## Phosphorylation changes in human intestine during early reperfusion after ischemia

A segment of human intestine was made ischemic during surgery and then reperfused. This page compares phosphorylation sites in tissue taken at the earlier reperfusion stage with non-ischemic intestine from the same patients. Cortactin is an actin-binding protein that regulates cell junctions and the cortical cytoskeleton, and it is phosphorylated by ERK and Src kinases.

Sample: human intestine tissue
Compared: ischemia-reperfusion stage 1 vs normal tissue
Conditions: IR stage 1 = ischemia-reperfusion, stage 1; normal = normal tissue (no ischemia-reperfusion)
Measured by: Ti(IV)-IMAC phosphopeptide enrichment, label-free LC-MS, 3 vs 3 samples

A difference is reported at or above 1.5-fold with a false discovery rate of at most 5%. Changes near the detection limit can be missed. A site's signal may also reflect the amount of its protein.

Of 641 phosphorylation sites tested, 1 was higher and none lower in “IR stage 1” than in “normal”.

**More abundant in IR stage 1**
CTTN S418, Src substrate cortactin [Q14247] — 33x, 3/3 agree

Cortactin S418, an ERK-targeted site, rises strongly at this stage. That fits the MAPK activation reported during reperfusion. The site was barely detected in non-ischemic tissue, so the size of the fold change is approximate.